Title: EML2 EMAP like 2, Equus caballus

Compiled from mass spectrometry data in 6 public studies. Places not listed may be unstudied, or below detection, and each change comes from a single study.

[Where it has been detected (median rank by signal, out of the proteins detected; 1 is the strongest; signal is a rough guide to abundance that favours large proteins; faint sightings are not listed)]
- left atrium: no. 620 of 3100 (3 studies, 530 to 1100)
- right atrium: no. 800 of 3900 (2 studies, 530 to 1100)
- right ventricle: no. 1200 of 4600 (1 study)
- left ventricle: no. 1100 of 3600 (2 studies, 590 to 1500)
- endometrium: no. 1200 of 2000 (1 study)
- common digital extensor tendon: no. 1800 of 3800 (1 study)
- deep digital flexor tendon: no. 2100 of 3900 (1 study)
- superficial digital flexor tendon: no. 2300 of 4600 (1 study)
- articular cartilage: no. 1900 of 3000 (1 study)